# PP_1119, UPF0225 protein PP_1119 in Pseudomonas putida

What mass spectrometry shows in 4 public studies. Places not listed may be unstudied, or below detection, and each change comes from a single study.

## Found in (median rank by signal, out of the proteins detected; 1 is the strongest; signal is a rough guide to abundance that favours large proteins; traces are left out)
  cultured cells: rank 1400 of 3700 (1 study)

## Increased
  Pseudomonas putida KT2440 strain HGL0640 cultured in M9 glucose medium | isoprenol vs no isoprenol | quantified only in 0640 isoprenol (n=3)

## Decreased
  Pseudomonas putida KT2440 engineered strain 2595 | 24 h vs 8 h in deepwell plates | 1.5× (n=3)
  Pseudomonas putida KT2440 engineered strain 2595 | 48 h vs 8 h in tubes | quantified only in tube 8 h (n=3)
  Pseudomonas putida KT2440 CRISPRi strains engineered for isoprenol production | CRISPRi PP_0368+PP_0751+PP_4189 vs control strain | 5× (n=3)